**Eukaryotic translation initiation factor 5A (VIT_11s0016g00020) in Vitis vinifera [A5BZP4]**

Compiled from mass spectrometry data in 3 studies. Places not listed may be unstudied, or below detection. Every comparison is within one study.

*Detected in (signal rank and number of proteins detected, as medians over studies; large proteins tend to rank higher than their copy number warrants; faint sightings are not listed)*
* leaf petiole — no. 570 of 3900 (1 study)
* leaf petiole (Vitis vinifera with Grapevine red blotch virus) — no. 650 of 4000 (1 study)
* berry skin — no. 480 of 1000 (1 study)
* leaf — no. 860 of 2900 (1 study)
* leaf (Vitis vinifera with Grapevine red blotch virus) — no. 960 of 3000 (1 study)
* berry skin (Vitis vinifera with Vitis labrusca) — no. 510 of 820 (1 study)
* berry skin (Vitis vinifera with Vitis berlandieri with Vitis riparia) — no. 630 of 1000 (1 study)
* young leaf (Vitis vinifera with Grapevine red blotch virus) — no. 980 of 2400 (1 study)
* berry mesocarp — no. 750 of 1400 (1 study)
* young leaf — no. 1000 of 2400 (1 study)

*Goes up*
* berry mesocarp of Niagara Rosada grapevine; veraison vs pre-veraison: 2.3-fold (n=3)

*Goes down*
* berry mesocarp of Niagara Rosada grapevine; post-veraison vs pre-veraison: 5.1-fold (n=3)
* berry mesocarp of Niagara Rosada grapevine; post-veraison vs veraison: 12-fold (n=3)